# CHM – Rab proteins geranylgeranyltransferase component A, Sus scrofa

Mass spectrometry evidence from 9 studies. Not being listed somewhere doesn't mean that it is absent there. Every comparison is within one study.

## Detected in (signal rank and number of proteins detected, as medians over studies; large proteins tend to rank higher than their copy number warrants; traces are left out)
• skeletal muscle: rank 690 of 3000 (1 study)
• pituitary gland: rank 1600 of 6400 (1 study)
• endometrium: rank 2700 of 5100 (1 study)
• anterior pituitary cells: rank 3300 of 6400 (1 study)
• cerebral cortex: rank 3000 of 4600 (1 study)
• caudate nucleus: rank 3300 of 5100 (1 study)
• pancreas: rank 4000 of 6500 (2 studies, 3600 to 4400)
• pancreatic ductal organoids: rank 5300 of 8300 (1 study)

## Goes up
• 6 months vs 0 months old, small-body Lijiang pigs — longissimus dorsi muscle of small-body Lijiang pigs — 1.6-fold (n=3)